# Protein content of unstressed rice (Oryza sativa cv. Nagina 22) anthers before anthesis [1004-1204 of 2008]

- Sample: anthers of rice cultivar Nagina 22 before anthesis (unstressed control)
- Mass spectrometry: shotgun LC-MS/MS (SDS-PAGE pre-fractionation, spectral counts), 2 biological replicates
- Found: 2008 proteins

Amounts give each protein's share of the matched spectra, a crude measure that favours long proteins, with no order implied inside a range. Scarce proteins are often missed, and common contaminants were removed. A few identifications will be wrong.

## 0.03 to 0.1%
gene_or_accession,name
AGPL3,"Glucose-1-phosphate adenylyltransferase large subunit 3, chloroplastic/amyloplastic"
AIP1,DEAD-box ATP-dependent RNA helicase 56
ALDP,"Fructose-bisphosphate aldolase, chloroplastic"
AOX1A,"Ubiquinol oxidase 1a, mitochondrial"
APX6,"Probable L-ascorbate peroxidase 6, chloroplastic/mitochondrial"
ChrSy.fgenesh.mRNA.85,expressed protein
ERDJ3B,DnaJ protein ERDJ3B
GLO1,Glycolate oxidase 1
LOC_Os01g08270.1,"aminotransferase, classes I and II, domain containing protein, expressed"
LOC_Os01g16910.1,"outer mitochondrial membrane porin, putative, expressed"
LOC_Os01g40620.1,"Uncharacterized ACR, COG1565 containing protein, putative, expressed"
LOC_Os01g47080.1,"pyruvate kinase, putative, expressed"
LOC_Os01g47660.1,"60S ribosomal protein L18a, putative, expressed"
LOC_Os01g53720.2,expressed protein
LOC_Os01g69020.1,"retrotransposon protein, putative, unclassified, expressed"
LOC_Os02g43830.1,"3-isopropylmalate dehydratase small subunit 2, putative, expressed"
LOC_Os03g01190,"dehydrogenase, putative, expressed"
LOC_Os03g06200,"aminotransferase, putative, expressed"
LOC_Os03g11970.1,"tubulin/FtsZ domain containing protein, putative, expressed"
LOC_Os03g47790,"transposon protein, putative, unclassified, expressed"
LOC_Os03g62370,"WD40-like Beta Propeller Repeat family protein, expressed"
LOC_Os04g25190.1,"pollen allergen, putative, expressed"
LOC_Os04g26190.1,"pollen allergen, putative, expressed"
LOC_Os04g33460.1,"1,4-alpha-glucan-branching enzyme 2, chloroplast precursor, putative, expressed"
LOC_Os04g36800.2,"3-oxoacyl-synthase, putative, expressed"
LOC_Os04g38900.2,"prohibitin, putative, expressed"
LOC_Os04g56646.1,"MEE34, putative, expressed"
LOC_Os04g57750.1,"plastocyanin-like domain containing protein, putative, expressed"
LOC_Os04g59150.1,"peroxidase precursor, putative, expressed"
LOC_Os05g36260.1,"soluble inorganic pyrophosphatase, putative, expressed"
LOC_Os05g41180.1,"peptidase, T1 family, putative, expressed"
LOC_Os06g08080.1,"inorganic H+ pyrophosphatase, putative, expressed"
LOC_Os06g09688.1,"chaperonin, putative, expressed"
LOC_Os06g36240.1,"POEI21 - Pollen Ole e I allergen and extensin family protein precursor, expressed"
LOC_Os06g45440.1,"haloacid dehalogenase-like hydrolase domain-containing protein 3, putative, expressed"
LOC_Os07g25420.1,"26S proteasome non-ATPase regulatory subunit 8, putative, expressed"
LOC_Os07g39620.1,"C2 domain containing protein, putative, expressed"
LOC_Os09g12290.1,"bifunctional aspartokinase/homoserine dehydrogenase, chloroplast precursor, putative, expressed"
LOC_Os12g13390,"aspartyl aminopeptidase, putative, expressed"
LOC_Os12g37360,"miro, putative, expressed"
LOC_Os12g38110,"importin subunit beta, putative, expressed"
LOC_Os12g43590,"FAD dependent oxidoreductase domain containing protein, expressed"
Os03g0645100,"Pyruvate dehydrogenase E1 component subunit beta-4, chloroplastic"
Os07g0549700,Probable V-type proton ATPase subunit H
Os08g0547100,"Probable 6-phosphogluconolactonase 3, chloroplastic"
PDC3,Pyruvate decarboxylase 3
PDIL2-3,Protein disulfide isomerase-like 2-3
PSBS1,"Photosystem II 22 kDa protein 1, chloroplastic"
SODCC2,Superoxide dismutase [Cu-Zn] 2
TRXH,Thioredoxin H1

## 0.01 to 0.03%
gene_or_accession,protein_name
AGO4A,Protein argonaute 4A
ARP4,Actin-related protein 4
BIP131,Proton pump-interactor BIP131
BIP2,Heat shock 70 kDa protein BIP2
CARA,"Carbamoyl phosphate synthase small chain, chloroplastic"
COMT,Flavone 3'-O-methyltransferase 1
CPA,N-carbamoylputrescine amidase
DAHPS2,"Phospho-2-dehydro-3-deoxyheptonate aldolase 2, chloroplastic"
DHN1,Dehydrin DHN1
EXPA26,Expansin-A26
FAHD2,"Oxaloacetate tautomerase FAHD2, mitochondrial"
GDH1,"Glutamate dehydrogenase 1, mitochondrial"
HSP24.1,"24.1 kDa heat shock protein, mitochondrial"
IRL3,Plant intracellular Ras-group-related LRR protein 3
LOC_Os01g03070.2,"transposon protein, putative, unclassified, expressed"
LOC_Os01g12730.1,"ras-related protein, putative, expressed"
LOC_Os01g21180.1,"translation machinery-associated protein 20, putative, expressed"
LOC_Os01g37832.1,"thioredoxin, putative, expressed"
LOC_Os01g43700.2,"cytochrome P450 72A1, putative, expressed"
LOC_Os01g45390.2,"HD domain containing protein 2, putative, expressed"
LOC_Os01g46980.1,"vacuolar ATP synthase subunit E, putative, expressed"
LOC_Os01g49690.1,"Ser/Thr protein phosphatase family protein, putative, expressed"
LOC_Os01g51754.3,"alpha-amylase precursor, putative, expressed"
LOC_Os01g55770.1,expressed protein
LOC_Os01g55870.1,"chorismate mutase, chloroplast precursor, putative, expressed"
LOC_Os01g56600.1,"signal recognition particle 54 kDa protein, putative, expressed"
LOC_Os01g58580.1,"ICE-like protease p20 domain containing protein, putative, expressed"
LOC_Os01g59340.2,"dihydropyrimidinase, putative, expressed"
LOC_Os01g64520.2,"uricase, putative, expressed"
LOC_Os01g68770.1,"selenium-binding protein, putative, expressed"
LOC_Os01g73160.1,"40S ribosomal protein S10, putative, expressed"
LOC_Os02g01190.1,"POEI25 - Pollen Ole e I allergen and extensin family protein precursor, expressed"
LOC_Os02g02020.1,"pentatricopeptide, putative, expressed"
LOC_Os02g02990.1,"translation initiation factor eIF3 subunit, putative, expressed"
LOC_Os02g04840.1,"GHMP kinases ATP-binding protein, putative, expressed"
LOC_Os02g07810.1,"inactive receptor kinase At2g26730 precursor, putative, expressed"
LOC_Os02g10810.1,"protein of unknown function domain containing protein, expressed"
LOC_Os02g11040.1,expressed protein
LOC_Os02g18380.1,"60S ribosomal protein L27-3, putative, expressed"
LOC_Os02g21970.1,"26S protease regulatory subunit 6B, putative, expressed"
LOC_Os02g22260.1,"fruit protein PKIWI502, putative, expressed"
LOC_Os02g38440.1,"oxidoreductase, short chain dehydrogenase/reductase family, putative, expressed"
LOC_Os02g40880.1,"ribosomal protein L14, putative, expressed"
LOC_Os02g43594.3,"MSP domain containing protein, putative, expressed"
LOC_Os02g49420.1,"fasciclin-like arabinogalactan precursor protein, putative, expressed"
LOC_Os02g58170.1,"transposon protein, putative, unclassified, expressed"
LOC_Os02g58300.1,expressed protein
LOC_Os03g01250,expressed protein
LOC_Os03g01750,"dual specificity protein phosphatase, putative, expressed"
LOC_Os03g04220,"glutathione S-transferase, putative, expressed"
LOC_Os03g05450,expressed protein
LOC_Os03g06740,"glutathione reductase, putative, expressed"
LOC_Os03g13540,"Ser/Thr protein phosphatase family protein, putative, expressed"
LOC_Os03g14260,"guanine nucleotide exchange family protein, putative, expressed"
LOC_Os03g22880,"nucleolar protein 5A, putative, expressed"
LOC_Os03g23950,"adapitin protein, putative, expressed"
LOC_Os03g24460,"aminotransferase domain containing protein, putative, expressed"
LOC_Os03g50320,"phosphatidylinositol 4-kinase PI4K, putative, expressed"
LOC_Os03g51210,expressed protein
LOC_Os03g55280,"semialdehyde dehydrogenase, NAD binding domain containing protein, putative, expressed"
LOC_Os03g60740,expressed protein
LOC_Os03g62420,expressed protein
LOC_Os04g30780.2,"eukaryotic translation initiation factor 3 subunit H, putative, expressed"
LOC_Os04g39700.1,"60S ribosomal protein L6, putative, expressed"
LOC_Os04g41260.1,"amine oxidase, flavin-containing, domain containing protein, expressed"
LOC_Os04g57520.1,"UBX domain-containing protein, putative, expressed"
LOC_Os04g58900.1,"hydrolase, NUDIX family, domain containing protein, expressed"
LOC_Os04g59494.4,"transportin-2, putative, expressed"
LOC_Os05g02060.1,"mitochondrial import inner membrane translocase subunit Tim17, putative, expressed"
LOC_Os05g03030.1,"50S ribosomal protein L10, chloroplast precursor, putative, expressed"
LOC_Os05g04520.1,"protein kinase, putative, expressed"
LOC_Os05g06330.1,"nifU, putative, expressed"
LOC_Os05g08360.2,"rRNA 2-O-methyltransferase fibrillarin 2, putative, expressed"
LOC_Os05g13850.1,"TsetseEP precursor, putative, expressed"
LOC_Os05g13950.1,"eukaryotic translation initiation factor 3 subunit E-interacting protein, putative, expressed"
LOC_Os05g35710.1,"coiled-coil domain-containing protein 47 precursor, putative, expressed"
LOC_Os05g38170.1,"phosphoribosyl transferase, putative, expressed"
LOC_Os05g40230.1,"vacuolar ATP synthase subunit E, putative, expressed"
LOC_Os05g47470.2,"VIP1 protein, putative, expressed"
LOC_Os05g48840.1,expressed protein
LOC_Os05g51500.1,"eukaryotic translation initiation factor 5B, putative, expressed"
LOC_Os06g01500.3,"IQ calmodulin-binding motif family protein, putative, expressed"
LOC_Os06g02510.1,"ribosomal protein L13, putative, expressed"
LOC_Os06g06980.1,"caffeoyl-CoA O-methyltransferase, putative, expressed"
LOC_Os06g17730.1,"plastocyanin-like domain containing protein, putative, expressed"
LOC_Os06g40620.2,"SNF7 domain containing protein, putative, expressed"
LOC_Os06g45390.1,expressed protein
LOC_Os06g45830.1,expressed protein
LOC_Os06g46600.1,"DnaK family protein, putative, expressed"
LOC_Os06g51130.1,"spotted leaf 11, putative, expressed"
LOC_Os07g08030.1,"ribose-5-phosphate isomerase A, putative, expressed"
LOC_Os07g16040.1,"erythronate-4-phosphate dehydrogenase domain containing protein, expressed"
LOC_Os07g32460.1,"src homology-3 domain protein 3, putative, expressed"
LOC_Os07g42170.1,"60S ribosomal protein, putative, expressed"
LOC_Os07g47201.1,"adenyl cyclase, putative, expressed"
LOC_Os08g23180.1,"fasciclin-like arabinogalactan protein 8 precursor, putative, expressed"
LOC_Os08g28670.1,"pathogenesis-related Bet v I family protein, putative, expressed"
LOC_Os08g32850.1,"methylcrotonoyl-CoA carboxylase beta chain, mitochondrial precursor, putative, expressed"
LOC_Os08g39350.1,"glycerophosphoryl diester phosphodiesterase family protein, putative, expressed"
LOC_Os09g09480.1,"SNF7 domain containing protein, putative, expressed"
LOC_Os09g20430.1,"SCO1 protein homolog, mitochondrial precursor, putative, expressed"
LOC_Os09g32440.1,"endonuclease/exonuclease/phosphatase family domain containing protein, expressed"
LOC_Os09g37006.2,"protein of unknown function domain containing protein, expressed"
LOC_Os09g39570.1,"beta-amylase, putative, expressed"
LOC_Os10g40140,"MSP domain containing protein, expressed"
LOC_Os10g40540,"enoyl-CoA hydratase/isomerase family protein, putative, expressed"
LOC_Os10g42420,"GTPase-activating protein, putative, expressed"
LOC_Os11g01490,"outer membrane protein, OMP85 family, putative, expressed"
LOC_Os11g03470,"bifunctional aspartokinase/homoserine dehydrogenase, putative, expressed"
LOC_Os11g06750,"ribosomal protein L3, putative, expressed"
LOC_Os11g08680,expressed protein
LOC_Os11g34350,"ATP-binding cassette sub-family E member 1, putative, expressed"
LOC_Os11g37560,expressed protein
LOC_Os11g42350,"glutathione synthetase, chloroplast precursor, putative, expressed"
LOC_Os11g45220,"IWS1 homolog A, putative, expressed"
LOC_Os11g47820,"glucan endo-1,3-beta-glucosidase precursor, putative, expressed"
LOC_Os12g01530,"ferritin-1, chloroplast precursor, putative, expressed"
LOC_Os12g06270,"retrotransposon protein, putative, unclassified, expressed"
LOC_Os12g06560,expressed protein
LOC_Os12g07260,"PPR repeat domain containing protein, putative, expressed"
LOC_Os12g27070,"heat shock protein DnaJ, putative, expressed"
LOC_Os12g33958.1,"NADH-ubiquinone oxidoreductase 49 kDa subunit, putative, expressed"
LOC_Os12g34154.1,"ribosomal protein S2, putative, expressed"
LOC_Os12g41390,"homocysteine S-methyltransferase protein, putative, expressed"
LOGL1,Probable cytokinin riboside 5'-monophosphate phosphoribohydrolase LOGL1
MFT1,Protein MOTHER of FT and TFL1 homolog 1
NAP1;2,Nucleosome assembly protein 1;2
OAT,"Ornithine aminotransferase, mitochondrial"
Os03g0134300,"ATP phosphoribosyltransferase, chloroplastic"
Os03g0158200,DEAD-box ATP-dependent RNA helicase 38
Os03g0216600,"Probable glucan 1,3-alpha-glucosidase"
Os03g0406200,Elongation factor 1-delta 2
Os04g0119400,"Pyruvate dehydrogenase E1 component subunit alpha-3, chloroplastic"
Os04g0682050,Anamorsin homolog 2
Os06g0486800,"Formate dehydrogenase 1, mitochondrial"
Os08g0117300,Small ribosomal subunit protein uS15y
Os08g0205900,"Probable gamma-aminobutyrate transaminase 3, mitochondrial"
Os08g0242700,"ACT domain-containing protein DS12, chloroplastic"
Os10g0493600,Alpha-galactosidase
PAD1,Proteasome subunit alpha type-7-B
PYRD,"Dihydroorotate dehydrogenase (quinone), mitochondrial"
RACK1B,Small ribosomal subunit protein RACK1y
RPN7,26S proteasome non-ATPase regulatory subunit 6
RPS10-2,Small ribosomal subunit protein eS10y
RPS15,Small ribosomal subunit protein uS19
SGT1,Protein SGT1 homolog
SKP1,SKP1-like protein 1
SPDSYN1,Spermidine synthase 1
SSI2,"Stearoyl-[acyl-carrier-protein] 9-desaturase 2, chloroplastic"
SYP132,Syntaxin-132
YCHF1,Obg-like ATPase 1